**Chlamydomonas reinhardtii CHLRE_04g225350v5, GYF domain-containing protein**

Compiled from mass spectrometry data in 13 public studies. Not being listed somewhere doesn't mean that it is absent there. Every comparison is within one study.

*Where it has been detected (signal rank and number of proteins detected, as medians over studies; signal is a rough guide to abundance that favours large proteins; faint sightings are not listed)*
- cultured cells	no. 1400 of 2700 (12 studies, middle half 1200 to 1700)

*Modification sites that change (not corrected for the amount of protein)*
- S1216 phosphorylation (CHLRE_04g225350v5): Chlamydomonas reinhardtii cells grown photoautotrophically in TP medium (strains CC-124, CC-125 and CC-4375 IFT46::YFP) | high light for 24 h vs normal light | 2.8x higher (n=12)
- S127 phosphorylation (CHLRE_04g225350v5): Chlamydomonas reinhardtii cells | PetD ΔN vs wild type | 3.5x higher (n=4)
- S27 phosphorylation (CHLRE_04g225350v5): Chlamydomonas reinhardtii cells grown photoautotrophically in TP medium (strains CC-124, CC-125 and CC-4375 IFT46::YFP) | high light for 24 h vs normal light | 5.2x higher (n=12)